Title: Drosophila melanogaster pnut, Protein peanut

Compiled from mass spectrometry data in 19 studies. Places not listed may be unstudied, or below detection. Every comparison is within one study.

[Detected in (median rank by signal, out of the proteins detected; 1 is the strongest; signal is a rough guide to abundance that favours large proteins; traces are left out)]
* S2R+ cells: #530 of 4200 (1 study)
* head: #660 of 4600 (4 studies, 250 to 1100)
* S2 cells (Drosophila melanogaster with Cricket paralysis virus): #430 of 1400 (1 study)
* S2 cells: #460 of 1400 (1 study)
* preblastoderm embryo extract: #640 of 2500 (1 study)
* prepupa: #1100 of 6900 (1 study)
* embryo: #720 of 1600 (1 study)
* midgut: #1200 of 2400 (1 study)
* testis: #1800 of 5700 (1 study)
* flight muscle: #1200 of 2200 (1 study)
* whole body: #2000 of 4900 (2 studies, 1600 to 2500)
* larva: #2400 of 5100 (2 studies, 1700 to 3100)

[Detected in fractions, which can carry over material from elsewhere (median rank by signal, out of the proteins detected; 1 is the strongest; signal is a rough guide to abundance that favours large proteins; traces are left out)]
* Kc167 cells, nucleus: #140 of 3600 (1 study)
* L2-4 cells, soluble nuclear extract: #180 of 3800 (1 study)
* L2-4 cells, chromatin: #290 of 3400 (1 study)
* brain, mitochondria: #300 of 2000 (1 study)
* embryo, nucleus: #410 of 3600 (1 study)
* L2-4 cells, membranes: #610 of 3900 (1 study)
* L2-4 cells, cytoplasm: #610 of 3300 (1 study)
* S2 cells, lipid droplets: #720 of 4100 (1 study)
* L2-4 cells, final pellet: #780 of 3300 (1 study)